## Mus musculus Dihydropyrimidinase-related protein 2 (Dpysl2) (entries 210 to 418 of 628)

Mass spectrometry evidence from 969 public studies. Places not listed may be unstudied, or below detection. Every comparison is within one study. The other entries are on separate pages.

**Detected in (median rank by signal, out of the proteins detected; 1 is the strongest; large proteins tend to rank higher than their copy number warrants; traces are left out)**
- Paneth cells (Mus musculus with Salmonella enterica) [rank 390 of 4600 (1 study)]
- left ventricle [rank 400 of 4700 (6 studies, 250 to 1600)]
- renal proximal tubule cells [rank 260 of 2000 (1 study)]
- colon (Mus musculus with Citrobacter rodentium) [rank 400 of 4700 (1 study)]
- muscle satellite cells [rank 310 of 2700 (1 study)]
- Paneth cells [rank 400 of 4600 (1 study)]
- adipose tissue [rank 480 of 6500 (1 study)]
- activated T cells [rank 280 of 2300 (1 study)]
- spermatogonia [rank 470 of 5900 (2 studies, 340 to 600)]
- lung adenocarcinoma cells [rank 450 of 5500 (1 study)]
- RAW264.7 cells [rank 380 of 3800 (6 studies, 210 to 610)]
- gonadal white adipocytes [rank 530 of 7600 (1 study)]
- IMG microglial cells [rank 540 of 7700 (2 studies, 440 to 640)]
- activated B cells [rank 540 of 7800 (2 studies, 440 to 640)]
- RAW264.7 cells (Mus musculus with Streptococcus suis) [rank 330 of 2800 (1 study)]
- rod photoreceptors [rank 200 of 1100 (1 study)]
- Neuro-2a cells [rank 450 of 5200 (4 studies, 330 to 530)]
- liver-recruited macrophages [rank 430 of 4600 (1 study)]
- naive CD4+ T cells [rank 370 of 3500 (4 studies, 150 to 770)]
- mIMCD-3 cells [rank 450 of 5100 (2 studies, 390 to 510)]
- gonadal white adipose tissue [rank 210 of 1000 (1 study)]
- synovial fluid [rank 280 of 2000 (1 study)]
- hepatocellular carcinoma tumor [rank 220 of 1100 (1 study)]
- heart infarct border zone [rank 360 of 2900 (1 study)]
- flexor digitorum brevis muscle [rank 270 of 1700 (1 study)]
- sublingual gland [rank 420 of 3900 (1 study)]
- intestine [rank 530 of 6000 (4 studies, 280 to 900)]
- B16-F10 cells [rank 590 of 7400 (1 study)]
- splenic red pulp macrophages [rank 560 of 6400 (1 study)]
- Pfa1 cells [rank 450 of 4100 (1 study)]
- pancreatic cancer cells [rank 600 of 7100 (1 study)]
- carotid artery [rank 120 of 300 (1 study)]
- C2C12 myotubes [rank 440 of 3700 (4 studies, 280 to 1200)]
- heart [rank 420 of 3300 (35 studies, middle half 360 to 520)]
- brown adipose tissue [rank 450 of 3800 (12 studies, middle half 380 to 490)]
- bronchoalveolar lavage fluid [rank 240 of 1100 (3 studies, 220 to 590)]
- GT1-7 cells [rank 450 of 3700 (1 study)]
- kidney cortex [rank 310 of 1800 (1 study)]
- small intestine [rank 530 of 5200 (3 studies, 460 to 550)]
- muscle [rank 340 of 2200 (2 studies, 290 to 400)]
- rectus femoris muscle [rank 380 of 2700 (1 study)]
- intestinal organoids [rank 510 of 4600 (3 studies, 250 to 910)]
- B cells [rank 580 of 6000 (3 studies, 290 to 750)]
- humerus [rank 120 of 240 (1 study)]
- ileum [rank 300 of 1600 (3 studies, 78 to 320)]
- periodontal ligament [rank 180 of 500 (1 study)]
- MEF cells [rank 560 of 5100 (1 study)]
- kidney abscess (Mus musculus with Staphylococcus aureus) [rank 370 of 2100 (1 study)]
- kidney [rank 560 of 4600 (25 studies, middle half 360 to 700)]
- osteoclasts [rank 490 of 3400 (1 study)]
- heart left ventricle [rank 430 of 2500 (8 studies, middle half 400 to 450)]
- mammary tumor cells [rank 450 of 2800 (2 studies, 210 to 690)]
- abscess interface (Mus musculus with Staphylococcus aureus) [rank 410 of 2200 (1 study)]
- hematopoietic progenitor cells [rank 700 of 6600 (1 study)]
- soleus muscle [rank 510 of 3500 (8 studies, middle half 420 to 610)]
- jejunum [rank 590 of 4500 (4 studies, 130 to 1200)]
- muscle-tendon junction [rank 510 of 3400 (1 study)]
- colon enterocytes [rank 340 of 1500 (1 study)]
- submandibular gland [rank 560 of 3900 (1 study)]
- embryonic heart ventricle [rank 200 of 500 (1 study)]
- KPK cells [rank 560 of 3700 (1 study)]
- monocytic MDSCs [rank 400 of 1900 (1 study)]
- trachea [rank 330 of 1300 (1 study)]
- NSC-34 cells [rank 740 of 6300 (1 study)]
- lung tumor-derived cells [rank 400 of 1800 (1 study)]
- lineage-negative bone marrow cells [rank 600 of 4000 (1 study)]
- colon absorptive progenitor cells [rank 380 of 1600 (1 study)]
- primary myoblasts [rank 670 of 5000 (2 studies, 520 to 820)]
- extensor digitorum longus muscle [rank 550 of 3400 (2 studies, 490 to 610)]
- skeletal muscle [rank 550 of 3200 (16 studies, middle half 440 to 780)]
- triceps brachii muscle [rank 450 of 2000 (1 study)]
- Ba/F3 cells [rank 700 of 4900 (3 studies, 550 to 1300)]
- CT26 cells [rank 460 of 2100 (1 study)]
- testis [rank 750 of 5200 (9 studies, middle half 380 to 780)]
- small cell lung cancer cells [rank 800 of 5700 (1 study)]
- dendritic cells [rank 250 of 560 (1 study)]
- blood progenitor cells [rank 970 of 8300 (1 study)]
- activated CD4+ T cells [rank 740 of 4600 (2 studies, 500 to 970)]
- intestinal juice [rank 210 of 360 (1 study)]
- kidney medullary cells [rank 720 of 4200 (1 study)]
- fetal liver HSPCs [rank 680 of 3800 (1 study)]
- bone marrow [rank 740 of 4400 (4 studies, 260 to 1000)]
- blood basophils [rank 680 of 3700 (1 study)]
- hematopoietic stem cells [rank 440 of 1500 (3 studies, 280 to 1200)]
- RIL-175 cells [rank 490 of 1900 (1 study)]
- mini-oocytes [rank 910 of 6000 (1 study)]
- pancreas [rank 840 of 4800 (4 studies, 640 to 1600)]
- preMegE bone marrow progenitors [rank 800 of 4200 (1 study)]
- femur [rank 750 of 3700 (2 studies, 280 to 1200)]
- BV-2 cells [rank 980 of 6000 (5 studies, 360 to 1300)]
- intestinal epithelial cells [rank 1100 of 7300 (1 study)]
- marginal zone B cells [rank 890 of 4900 (1 study)]
- splenic marginal zone B cells [rank 900 of 4900 (1 study)]
- hepatoma cells [rank 1200 of 8600 (1 study)]
- gastrocnemius muscle [rank 710 of 3100 (6 studies, 470 to 1100)]
- KP-1 cells [rank 780 of 3600 (1 study)]
- forearm bone [rank 1100 of 6400 (1 study)]
- Renca cells [rank 400 of 920 (1 study)]
- colon epithelial cells [rank 910 of 4700 (5 studies, 600 to 940)]
- colon crypt stem cells [rank 530 of 1600 (1 study)]
- Y1 cells [rank 780 of 3400 (1 study)]
- tibialis anterior muscle [rank 590 of 1900 (4 studies, 420 to 700)]
- N9 microglia [rank 1100 of 6300 (1 study)]
- cornea [rank 440 of 1000 (2 studies, 340 to 530)]
- blood myeloid cells [rank 1100 of 6000 (1 study)]
- LM3 cells [rank 1100 of 5800 (1 study)]
- ileum (Mus musculus with Schistosoma mansoni) [rank 490 of 1100 (1 study)]
- prostate [rank 830 of 3100 (2 studies, 730 to 930)]
- intestinal crypts [rank 920 of 3800 (2 studies, 320 to 1500)]
- cardiomyocytes [rank 650 of 1800 (3 studies, 290 to 920)]
- liver [rank 1100 of 4800 (86 studies, middle half 820 to 1300)]
- AML cells [rank 1200 of 5600 (1 study)]
- bone marrow stromal cells [rank 450 of 800 (1 study)]
- saliva [rank 830 of 2700 (1 study)]
- intestinal dendritic cells [rank 380 of 580 (1 study)]
- pelvis [rank 1300 of 6100 (1 study)]
- skeletal muscle fibers [rank 660 of 1700 (2 studies, 580 to 740)]
- ascites [rank 620 of 1500 (2 studies, 500 to 750)]
- leukemia stem cells [rank 1300 of 6100 (2 studies, 1000 to 1500)]
- Hepa 1-6 cells [rank 1300 of 6100 (2 studies, 1100 to 1600)]
- cornea (Mus musculus with Homo sapiens) [rank 480 of 830 (1 study)]
- blood plasma [rank 640 of 1400 (3 studies, 480 to 810)]
- cerebrospinal fluid [rank 670 of 1500 (6 studies, 350 to 860)]
- small intestine epithelium [rank 1200 of 4200 (2 studies)]
- reticulocytes [rank 820 of 2000 (1 study)]
- quadriceps muscle [rank 1000 of 3100 (3 studies, 510 to 1600)]
- LSK hematopoietic stem and progenitor cells [rank 720 of 1500 (1 study)]
- lung neutrophils [rank 1200 of 4000 (2 studies, 340 to 2000)]
- kidney tubules [rank 1500 of 6100 (2 studies, 1200 to 1700)]
- E0771 cells [rank 1600 of 6000 (1 study)]
- gastruloids [rank 1500 of 5000 (1 study)]
- colon epithelium (Mus musculus with Citrobacter rodentium) [rank 1700 of 6300 (1 study)]
- sperm [rank 1600 of 4600 (2 studies, 1100 to 2200)]
- preCFU-E bone marrow progenitors [rank 1600 of 4400 (1 study)]
- gastric epithelial cells [rank 1800 of 4400 (1 study)]
- MH22a cells [rank 2200 of 6300 (1 study)]
- hepatocytes [rank 2200 of 6600 (3 studies, 2000 to 4600)]
- embryonic stem cells [rank 2000 of 5000 (24 studies, middle half 1700 to 2700)]
- mammary xenograft tumor (Homo sapiens with Mus musculus) [rank 2900 of 8100 (1 study)]
- spermatocytes [rank 2700 of 7000 (1 study)]
- pluripotent stem cells [rank 2800 of 7000 (1 study)]
- round spermatids [rank 2700 of 6100 (2 studies, 2100 to 3200)]
- oocytes [rank 2200 of 3900 (2 studies, 990 to 3400)]
- CGR8 cells [rank 2800 of 6000 (1 study)]
- bone marrow neutrophils [rank 2400 of 4000 (3 studies, 2300 to 2500)]

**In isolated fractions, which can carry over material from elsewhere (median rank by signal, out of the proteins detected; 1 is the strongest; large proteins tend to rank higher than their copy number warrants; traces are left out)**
- 3T3-J2 fibroblasts, culture medium [rank 5 of 1100 (1 study)]
- brain, synaptoneurosomes [rank 10 of 4300 (1 study)]
- cerebral cortex, cytosol [rank 14 of 8200 (1 study)]
- hippocampus, cytosol [rank 14 of 7800 (1 study)]
- hippocampus, soluble fraction [rank 8 of 1500 (1 study)]
- cerebral cortex, synaptosomes [rank 15 of 4100 (2 studies, 6 to 24)]
- cortical neurons, axons [rank 8 of 1100 (1 study)]
- cortical neuron neurites, neurites [rank 16 of 4500 (1 study)]
- synaptosomes [rank 12 of 2300 (2 studies, 11 to 12)]
- hippocampus, P2 membrane fraction [rank 13 of 2900 (1 study)]
- brain, mitochondria [rank 12 of 2400 (3 studies, 12 to 130)]
- hippocampus, FACS-sorted mossy fiber synaptosomes [rank 13 of 2400 (1 study)]
- lung, soluble fraction [rank 12 of 1900 (1 study)]
- brain, synaptic vesicles [rank 16 of 3100 (1 study)]
- cortical neuron soma, soma [rank 24 of 5800 (1 study)]
- cerebellum, synaptic membranes [rank 18 of 3000 (1 study)]
- cerebral cortex, synaptoneurosomes [rank 24 of 5500 (2 studies, 22 to 27)]
- MIN6 cells, culture medium [rank 11 of 1100 (1 study)]
- striatum synaptosomes, synaptosomes [rank 17 of 2500 (1 study)]
- frontal cortex, synaptosomes [rank 19 of 3000 (1 study)]
- hippocampus, plaque penumbra 2 [rank 8 of 440 (1 study)]
- cortical cultures, culture medium (Mus musculus with Human alphaherpesvirus 1) [rank 25 of 2600 (1 study)]
- cortical neurons, membranes [rank 22 of 1900 (1 study)]
- lung, nuclear extract [rank 44 of 7400 (1 study)]
- hippocampus, senile plaques [rank 9 of 250 (1 study)]
- inferior colliculus, synaptosome-enriched P2 fraction [rank 40 of 4700 (1 study)]
- spinal cord, insoluble fraction [rank 39 of 3800 (1 study)]
- brain and spinal cord, myelin [rank 42 of 4400 (1 study)]
- hippocampus, plaque penumbra 1 [rank 12 of 360 (1 study)]
- brain, extracellular vesicles [rank 23 of 1300 (5 studies, 7 to 98)]
- striatum, extracellular vesicles [rank 20 of 790 (1 study)]
- brain, amyloid plaques [rank 18 of 610 (1 study)]
- cerebral cortex, synaptic fraction [rank 30 of 1700 (1 study)]
- hippocampus, synaptosomes [rank 41 of 3100 (5 studies, 16 to 47)]
- cortical cultures, culture medium [rank 37 of 2500 (1 study)]
- brain, synaptosomes [rank 33 of 1800 (1 study)]
- brain microvessels, microvascular fragments [rank 77 of 9100 (1 study)]
- lung, insoluble fraction [rank 36 of 2000 (1 study)]
- striatum, synaptosomes [rank 72 of 7800 (1 study)]
- striatum, synaptic membranes [rank 43 of 2700 (2 studies, 36 to 50)]
- hippocampus, synaptic membranes [rank 47 of 2900 (1 study)]
- brain, membranes [rank 54 of 3700 (4 studies, 4 to 78)]
- prefrontal cortex, synaptic membranes [rank 51 of 3100 (1 study)]
- TKE2 cells, extracellular vesicles [rank 32 of 1200 (1 study)]
- astrocytes, culture medium [rank 57 of 3400 (1 study)]
- cerebellar neurons, axons [rank 34 of 1100 (1 study)]
- brain, peptide fraction (molecular weight cut-off filtrate) [rank 26 of 630 (1 study)]
- striatum, synaptic mitochondria [rank 36 of 1000 (1 study)]
- striatum, crude synaptosomes [rank 34 of 830 (1 study)]
- retina outer nuclear layer, outer nuclear layer [rank 72 of 3200 (1 study)]
- forebrain, integral membranes [rank 58 of 1900 (1 study)]
- brain, myelin [rank 34 of 640 (5 studies, 15 to 110)]
- MIN6 cells, extracellular vesicles [rank 49 of 1100 (1 study)]
- brain, ribosomes [rank 30 of 340 (1 study)]
- cerebral cortex, synaptic membranes [rank 62 of 1100 (1 study)]
- MH-S cells, extracellular vesicles [rank 120 of 4300 (1 study)]
- embryonic fibroblasts, cytoplasm [rank 91 of 2000 (1 study)]
- lung, integral membranes [rank 100 of 2200 (1 study)]
- sciatic nerve, myelin [rank 70 of 1000 (1 study)]
- brain, mitochondrial-derived vesicles [rank 41 of 330 (1 study)]
- hippocampus, autophagic vesicles [rank 97 of 1800 (1 study)]
- brain, nucleus [rank 92 of 1600 (2 studies, 17 to 170)]
- tail tendon, soluble fraction [rank 120 of 2600 (1 study)]
- retina, membranes [rank 130 of 2600 (2 studies, 46 to 210)]